# Effect of RNase treatment on the FUS interactome in wild-type human induced pluripotent stem cells

Because FUS binds RNA, many proteins co-purify with it through shared transcripts and not through direct contact. Lysates of wild-type human iPSCs were either treated with RNase or left untreated before immunoprecipitation with an anti-FUS antibody. Proteins that drop after RNase treatment are candidates for RNA-bridged association.

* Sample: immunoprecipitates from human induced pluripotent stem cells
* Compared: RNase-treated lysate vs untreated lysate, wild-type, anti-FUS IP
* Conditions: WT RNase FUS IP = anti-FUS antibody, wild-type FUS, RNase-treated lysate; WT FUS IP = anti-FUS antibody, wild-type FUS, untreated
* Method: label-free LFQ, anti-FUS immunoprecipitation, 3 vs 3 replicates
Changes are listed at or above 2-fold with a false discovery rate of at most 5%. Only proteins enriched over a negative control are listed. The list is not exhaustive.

Of 625 proteins compared, 21 were higher and 63 lower in “WT RNase FUS IP” than in “WT FUS IP”.

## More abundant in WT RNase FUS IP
symbol	protein	fold	same direction in	q
H2BC4	Histone H2B type 1-C/E/F/G/I	3.8-fold	3/3	0.03
CRNKL1	Crooked neck-like protein 1	3.8-fold	3/3	0.005
CCDC12	Coiled-coil domain-containing protein 12	2.7-fold	3/3	0.02
XAB2	Pre-mRNA-splicing factor SYF1	2.4-fold	3/3	0.04
CSNK2A2	Casein kinase II subunit alpha'	2.4-fold	3/3	0.05
DDX18	ATP-dependent RNA helicase DDX18	2.2-fold	3/3	0.01
BCAS2	Pre-mRNA-splicing factor SPF27	2.2-fold	3/3	0.02
PRPF19	Pre-mRNA-processing factor 19	2.2-fold	3/3	0.02

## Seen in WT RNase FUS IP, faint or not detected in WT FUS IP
gene name	protein	replicates detected
CBX1	Chromobox protein homolog 1	3/3
PBRM1	Protein polybromo-1	3/3
RIOK1	Serine/threonine-protein kinase RIO1	3/3
FEN1	Flap endonuclease 1	3/3
ATXN2L	Ataxin-2-like protein	3/3
SFXN1	Sideroflexin-1	3/3
SNRPD1	Small nuclear ribonucleoprotein Sm D1	3/3
NPEPPS	Puromycin-sensitive aminopeptidase	3/3
SRM	Spermidine synthase	3/3
KIF5C	Kinesin heavy chain isoform 5C	3/3
RBM12B	RNA-binding protein 12B	3/3
RBM34	RNA-binding protein 34	3/3
DHX30	ATP-dependent RNA helicase DHX30	3/3

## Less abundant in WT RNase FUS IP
gene name	protein name	fold	same direction in	q
HNRNPL	Heterogeneous nuclear ribonucleoprotein L	48-fold	3/3	5e-06
RALY	RNA-binding protein Raly	41-fold	3/3	5e-06
HNRNPAB	Heterogeneous nuclear ribonucleoprotein A/B	39-fold	3/3	0.0001
HNRNPA2B1	Heterogeneous nuclear ribonucleoproteins A2/B1	23-fold	3/3	0.0008
HNRNPA1/HNRNPA1L2	Heterogeneous nuclear ribonucleoprotein A1	21-fold	3/3	0.0004
HNRNPK	Heterogeneous nuclear ribonucleoprotein K	15-fold	3/3	2e-05
ILF3	Interleukin enhancer-binding factor 3	12-fold	3/3	0.0001
HNRNPDL	Heterogeneous nuclear ribonucleoprotein D-like	9.9-fold	3/3	0.0001
PTBP1	Polypyrimidine tract-binding protein 1	9.3-fold	3/3	0.0005
ILF2	Interleukin enhancer-binding factor 2	9.3-fold	3/3	0.0002
HNRNPA3	Heterogeneous nuclear ribonucleoprotein A3	5.9-fold	3/3	0.0001
HNRNPH3	Heterogeneous nuclear ribonucleoprotein H3	5.6-fold	3/3	0.0005
HNRNPD	Heterogeneous nuclear ribonucleoprotein D0	5-fold	3/3	0.0002
HNRNPF	Heterogeneous nuclear ribonucleoprotein F	3.7-fold	3/3	0.002
SF3B3	Splicing factor 3B subunit 3	3.5-fold	3/3	0.01
ACTR2	Actin-related protein 2	3.4-fold	3/3	0.004
TARDBP	TAR DNA-binding protein 43	2.9-fold	3/3	0.004
SNRNP27	U4/U6.U5 small nuclear ribonucleoprotein 27 kDa protein	2.5-fold	3/3	0.05
L1TD1	LINE-1 type transposase domain-containing protein 1	2.4-fold	3/3	0.002
DDX20	Probable ATP-dependent RNA helicase DDX20	2.4-fold	3/3	0.04

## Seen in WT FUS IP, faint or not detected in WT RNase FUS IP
gene name	name	replicates detected
HNRNPR	Heterogeneous nuclear ribonucleoprotein R	3/3
ACTB	Actin, cytoplasmic 1	3/3
SNRPA	U1 small nuclear ribonucleoprotein A	3/3
HNRNPUL1	Heterogeneous nuclear ribonucleoprotein U-like protein 1	3/3
SMN1	Survival motor neuron protein	3/3
YBX3	Y-box-binding protein 3	3/3
MOV10	Helicase MOV-10	3/3
MYO18A	Unconventional myosin-XVIIIa	3/3
RAC1/RAC3/RAC2	Ras-related C3 botulinum toxin substrate 1	3/3
SYNCRIP	Heterogeneous nuclear ribonucleoprotein Q	3/3
ZCCHC3	Zinc finger CCHC domain-containing protein 3	3/3
U2AF1	Splicing factor U2AF 35 kDa subunit	3/3
MDK	Midkine	3/3
GJA1	Gap junction alpha-1 protein	3/3
ACTR3	Actin-related protein 3	3/3
SNRPD3	Small nuclear ribonucleoprotein Sm D3	3/3
SNRPA1	U2 small nuclear ribonucleoprotein A'	3/3
POTEE/POTEF/POTEI	POTE ankyrin domain family member E	3/3
PRPF3	U4/U6 small nuclear ribonucleoprotein Prp3	3/3
EIF4G1	Eukaryotic translation initiation factor 4 gamma 1	3/3
PCBP2/PCBP3	Poly(rC)-binding protein 2	3/3
RBM4	RNA-binding protein 4	3/3
RAD50	DNA repair protein RAD50	3/3
PPIL1	Peptidyl-prolyl cis-trans isomerase-like 1	3/3
LARP1	La-related protein 1	3/3
RPL26L1	Ribosomal protein uL24-like	3/3
BUD31	Protein BUD31 homolog	3/3
MAGOH/MAGOHB	Protein mago nashi homolog	3/3
RFC2	Replication factor C subunit 2	3/3
HNRNPH2	Heterogeneous nuclear ribonucleoprotein H2	3/3
ARPC3	Actin-related protein 2/3 complex subunit 3	3/3
PRRC2C	Protein PRRC2C	3/3
MYO1C	Unconventional myosin-Ic	3/3
UBL5	Ubiquitin-like protein 5	3/3
CCT8	T-complex protein 1 subunit theta	3/3
CLDN6	Claudin-6	3/3
PSMC3	26S proteasome regulatory subunit 6A	3/3
NAA10	N-alpha-acetyltransferase 10	3/3
SAE1	SUMO-activating enzyme subunit 1	3/3
TNPO3	Transportin-3	3/3
L1RE1	LINE-1 retrotransposable element ORF1 protein	3/3
UBA52	Ubiquitin-ribosomal protein eL40 fusion protein	3/3
SMC3	Structural maintenance of chromosomes protein 3	3/3

Many hnRNPs fall sharply after RNase treatment, with the largest measured drops for HNRNPL, RALY and HNRNPAB (about 40- to 48-fold), and TDP-43 drops about 3-fold. These partners are therefore largely held to FUS through RNA. Proteins that rise include components of the PRPF19/NTC splicing complex (CRNKL1, XAB2, BCAS2, PRPF19, CCDC12) and histone H2B; the histone gain may partly reflect chromatin released by RNA digestion and not specific binding to FUS.